**Gallus gallus ACYP1 (Acylphosphatase-1)**

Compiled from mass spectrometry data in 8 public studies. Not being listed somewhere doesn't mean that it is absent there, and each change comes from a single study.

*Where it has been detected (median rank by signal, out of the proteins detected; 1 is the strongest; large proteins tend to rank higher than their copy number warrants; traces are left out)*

- breast muscle — no. 380 of 1300 (1 study)
- brain — no. 2300 of 6300 (1 study)
- liver — no. 2000 of 3300 (2 studies, 820 to 3100)
- DT40 cells — no. 3500 of 6100 (1 study)
- midbrain — no. 3700 of 5800 (1 study)
- bursa of Fabricius (Gallus gallus with Reticuloendotheliosis virus) — no. 3700 of 5600 (1 study)

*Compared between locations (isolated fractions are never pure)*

- migrasomes (collagen) vs cell body [Gallus gallus embryo cells]: 2.6× lower (n=3)
- migrasomes (trypsin) vs cell body [Gallus gallus embryo cells]: 2.9× lower (n=2)